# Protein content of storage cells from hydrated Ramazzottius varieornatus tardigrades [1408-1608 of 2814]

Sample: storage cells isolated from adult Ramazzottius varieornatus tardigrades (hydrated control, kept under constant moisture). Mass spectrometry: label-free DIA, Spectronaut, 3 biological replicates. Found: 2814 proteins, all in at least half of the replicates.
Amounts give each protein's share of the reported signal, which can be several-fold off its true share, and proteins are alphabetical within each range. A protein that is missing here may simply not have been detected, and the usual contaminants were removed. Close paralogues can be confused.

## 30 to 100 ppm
cox1 (Cytochrome c oxidase subunit 1); RvY_00008-1 (Calponin-homology (CH) domain-containing protein); RvY_00320 (TOG domain-containing protein); RvY_00603-1 (Ragulator complex protein LAMTOR2 homolog); RvY_00615-1 (Nudix hydrolase domain-containing protein); RvY_00644-1 (Anoctamin); RvY_00964-1 (non-specific serine/threonine protein kinase); RvY_01488-1 (Protein kinase domain-containing protein); RvY_01760-1 (Tudor domain-containing protein); RvY_03216-1 (Major facilitator superfamily (MFS) profile domain-containing protein); RvY_03486-1 (Uncharacterized protein); RvY_03935 (Probable glutamine--tRNA ligase); RvY_03960-1 (Thioredoxin domain-containing protein); RvY_04133-1 (Uncharacterized protein); RvY_04854-1 (EHD1); RvY_04908-1 (Endoplasmic reticulum lectin 1); RvY_04965-1 (RuvB-like helicase); RvY_05076-1 (B3/B4 tRNA-binding domain-containing protein).
RvY_05253-1 (Striatin N-terminal domain-containing protein); RvY_05288-1 (Uncharacterized protein); RvY_05590-1 (non-specific serine/threonine protein kinase); RvY_05606-1 (Uncharacterized protein); RvY_05694-1 (RanBD1 domain-containing protein); RvY_05940-1 (Acyl-CoA synthetase short-chain family member 3, mitochondrial); RvY_05954-1 (G-protein coupled receptors family 1 profile domain-containing protein); RvY_06007-1 (Uncharacterized protein); RvY_06042-1 (GrpE protein homolog); RvY_06975-1 (MPN domain-containing protein); RvY_07265 (Uncharacterized protein); RvY_07705 (Caprin-1 dimerization domain-containing protein); RvY_07828-1 (BtpA); RvY_07918-1 (Metalloendopeptidase); RvY_07925-1 (Glucosidase II subunit alpha); RvY_07972-1 (HMG box domain-containing protein); RvY_08000-1 (JmjC domain-containing protein); RvY_08453-1 (receptor protein-tyrosine kinase).
RvY_08915 (Insulin-like domain-containing protein); RvY_09070-1 (Prefoldin subunit 3); RvY_09238-1 (Glyceraldehyde-3-phosphate dehydrogenase); RvY_09447-1 (BSD domain-containing protein); RvY_09609-1 (Multifunctional fusion protein); RvY_09882-1 (Deoxynucleoside kinase domain-containing protein); RvY_09932-1 (Skp1-related protein); RvY_09937-1 (Integrin alpha third immunoglobulin-like domain-containing protein); RvY_10224-1 (protein disulfide-isomerase); RvY_10364-1 (Pep3/Vps18 beta-propeller domain-containing protein); RvY_10436-1 (V-type proton ATPase subunit G); RvY_11609-1 (Actin-related protein 2/3 complex subunit); RvY_12043-1 (Sulfotransferase domain-containing protein); RvY_12529-1 (Metalloendopeptidase); RvY_12563 (Dynein heavy chain, cytoplasmic); RvY_12717-1 (UMP-CMP kinase); RvY_12795-1 (Uncharacterized protein); RvY_12811-1 (BRO1 domain-containing protein).
RvY_12951 (Ubiquinone biosynthesis monooxygenase COQ6, mitochondrial); RvY_13014-1 (Uncharacterized protein); RvY_13162-1 (HTH La-type RNA-binding domain-containing protein); RvY_13227-1 (Trans-1,2-dihydrobenzene-1,2-diol dehydrogenase); RvY_13294-1 (Bulb-type lectin domain-containing protein); RvY_13320-1 (Arp2/3 complex 34 kDa subunit); RvY_13380-1 (dihydrofolate reductase); RvY_13458-1 (EMI domain-containing protein); RvY_13652-1 (BPTI/Kunitz inhibitor domain-containing protein); RvY_13809-1 (MICOS complex subunit); RvY_13925-1 (Mitochondrial fission factor); RvY_14308 (lactoylglutathione lyase); RvY_14348-1 (Serine/threonine-protein phosphatase); RvY_15437-1 (Ras-related protein Rab-35); RvY_15721-1 (Cytochrome P450); RvY_15736-1 (Uncharacterized protein); RvY_16019-1 (3-phosphoinositide-dependent protein kinase 1); RvY_16040-1 (Adipokinetic hormone 1).
RvY_16739 (Pyrroloquinoline quinone-dependent pyranose dehydrogenase beta-propeller domain-containing protein); RvY_16823-1 (Uncharacterized protein); RvY_16909 (thioredoxin-disulfide reductase (NADPH)); RvY_17219-1 (28S ribosomal protein S22, mitochondrial); RvY_17315-1 (Dynactin subunit 2); RvY_17486-1 (Uncharacterized protein); RvY_17649-1 (Uncharacterized protein); RvY_17865 (enoyl-CoA hydratase); RvY_17898-1 (Uncharacterized protein); RvY_18031-1 (Lsm14-like N-terminal domain-containing protein); RvY_18149-1 (Tubulin--tyrosine ligase-like protein 12 SET-like domain-containing protein); RvY_18958-1 (Guanine nucleotide-binding protein G(s) subunit alpha); RvY_19223-1 (Uncharacterized protein).

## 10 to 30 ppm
RvY_00402-1 (Ig-like domain-containing protein); RvY_00677-1 (Large ribosomal subunit protein eL24); RvY_00692-1 (40S ribosomal protein S15a); RvY_00726-1 (Uncharacterized protein); RvY_00861-1 (carbonyl reductase (NADPH)); RvY_00878-1 (Trifunctional purine biosynthetic protein adenosine-3); RvY_00950 (C3H1-type domain-containing protein); RvY_01227-1 (Uncharacterized protein); RvY_01270-1 (Delta(14)-sterol reductase); RvY_01480-1 (Nucleoporin Nup159/Nup146 N-terminal domain-containing protein).
RvY_01982-1 (Uncharacterized protein); RvY_02122 (Protein odr-4 homolog); RvY_02145-1 (60S ribosomal protein L27); RvY_02283-1 (RRM domain-containing protein); RvY_02364-1 (dynamin GTPase); RvY_02450-1 (ABC transporter domain-containing protein); RvY_02503-1 (Cleavage stimulation factor 50 kDa subunit); RvY_02634-1 (Pre-mRNA-splicing factor ISY1 homolog); RvY_02764-1 (LNS2/PITP domain-containing protein); RvY_03362-1 (Troponin I).
RvY_03558-1 (Uncharacterized protein); RvY_03711-1 (SUEL-type lectin domain-containing protein); RvY_03905-1 (Lon protease homolog, mitochondrial); RvY_03918-1 (NADH-cytochrome b5 reductase); RvY_04236-1 (Eukaryotic peptide chain release factor subunit 1); RvY_04311-1 (Malectin domain-containing protein); RvY_04448-1 (Lipase domain-containing protein); RvY_04544-1 (Peptidase M12A domain-containing protein); RvY_04766-1 (Glutathione S-transferase omega); RvY_04920-1 (GTP cyclohydrolase 1).
RvY_04994-1 (DNA-directed RNA polymerase subunit beta); RvY_04998 (PRA1 family protein); RvY_05135-1 (Uncharacterized protein); RvY_05320-1 (PH domain-containing protein); RvY_05591-1 (ATP synthase F(1) complex subunit delta, mitochondrial); RvY_05639-1 (Fe2OG dioxygenase domain-containing protein); RvY_05731-1 (C2 domain-containing protein); RvY_05903-1 (Exocyst complex component Sec3 PIP2-binding N-terminal domain-containing protein); RvY_05970-1 (RRM domain-containing protein); RvY_06410-1 (5'-3' exoribonuclease).
RvY_07038-1 (L-fucose mutarotase); RvY_07710-1 (Uncharacterized protein); RvY_07745-1 (small monomeric GTPase); RvY_07844-1 (FAD dependent oxidoreductase domain-containing protein); RvY_07884 (RRM domain-containing protein); RvY_07976-1 (HECT-type E3 ubiquitin transferase); RvY_08183-1 (GPI alpha-1,4-mannosyltransferase I, catalytic subunit); RvY_08724 (Kinesin light chain); RvY_08786-1 (Phenylalanine--tRNA ligase beta subunit); RvY_08826-1 (Uncharacterized protein).
RvY_08943 (Protein RER1); RvY_08946-1 (NECAP PHear domain-containing protein); RvY_08960-1 (procollagen-lysine 5-dioxygenase); RvY_08964 (Uncharacterized protein); RvY_09136-1 (SGS domain-containing protein); RvY_09142-1 (Mitogen-activated protein kinase kinase kinase kinase); RvY_09298 (MABP1/WDR62 second WD40 domain-containing protein); RvY_09449-1 (RNA-binding S4 domain-containing protein); RvY_09478-1 (GB1/RHD3-type G domain-containing protein); RvY_09579-1 (Uncharacterized protein).
RvY_09823-1 (Proteasome subunit alpha type); RvY_09878-1 (Probable imidazolonepropionase); RvY_10170-1 (HIT domain-containing protein); RvY_10222-1 (protein disulfide-isomerase); RvY_10249-1 (ATP-binding cassette sub-family B member 6); RvY_10518-1 (Arginase); RvY_11090-1 (UDP-glucose 6-dehydrogenase); RvY_11099-1 (Golgin subfamily A conserved domain-containing protein); RvY_11456-1 (Boule); RvY_11702-1 (SIRT1).
RvY_12068-1 (ATP synthase subunit b); RvY_12121-1 (Dipeptidyl peptidase 2); RvY_12321-1 (Eukaryotic translation initiation factor 4E transporter); RvY_12386-1 (EF-hand domain-containing protein); RvY_12613-1 (Peptidase S1 domain-containing protein); RvY_12670-1 (Uncharacterized protein); RvY_12703-1 (ribonuclease H); RvY_12752-1 (PSI domain-containing protein); RvY_12780-1 (Ubiquitin-conjugating enzyme E2 Z); RvY_12873-1 (BRCT domain-containing protein).
RvY_12912-1 (Uncharacterized protein); RvY_13496-1 (SKI-interacting protein SKIP SNW domain-containing protein); RvY_13593-1 (HTH cro/C1-type domain-containing protein); RvY_13748-1 (Eukaryotic translation initiation factor 3 subunit K); RvY_13976-1 (Uncharacterized protein); RvY_14006-1 (NADH dehydrogenase [ubiquinone] 1 beta subcomplex subunit 8, mitochondrial); RvY_14466 (Phosducin domain-containing protein); RvY_14659-1 (NADH dehydrogenase [ubiquinone] 1 beta subcomplex subunit 7); RvY_14671-1 (Uncharacterized protein); RvY_14713-1 (Complex III subunit 9).
RvY_15024-1 (Sodium/potassium-transporting ATPase subunit beta); RvY_15295-1 (Transcription elongation factor SPT5); RvY_15390-1 (PB1 domain-containing protein); RvY_15406-1 (Small ribosomal subunit protein mS23); RvY_15500-1 (SGNH hydrolase-type esterase domain-containing protein); RvY_15505-1 (Uncharacterized protein); RvY_15538-1 (Prohibitin); RvY_15724-1 (Serine/threonine-protein kinase RIO3); RvY_15826-1 (Major facilitator superfamily (MFS) profile domain-containing protein); RvY_16036-1 (Myosin motor domain-containing protein).
RvY_16055-1 (ABC-type glutathione-S-conjugate transporter); RvY_16127-1 (Fumarylacetoacetase); RvY_16532-1 (Vacuolar protein sorting-associated protein 28 homolog); RvY_16694 (FERM domain-containing protein); RvY_16885-1 (beta-glucosidase); RvY_17002-1 (Protein CASC3); RvY_17004-1 (PWWP domain-containing protein); RvY_17146-1 (SEC7 domain-containing protein); RvY_17291-1 (HMG box domain-containing protein); RvY_17710-1 (Electron transfer flavoprotein-ubiquinone oxidoreductase).
RvY_18101-1 (Cytochrome P450); RvY_18346 (glutaryl-CoA dehydrogenase (ETF)); RvY_18368-1 (Proteasome subunit beta); RvY_18853-1 (Ubiquitin carboxyl-terminal hydrolase); RvY_18865-1 (Uncharacterized protein); RvY_18975-1 (A-kinase anchor protein 2 C-terminal domain-containing protein).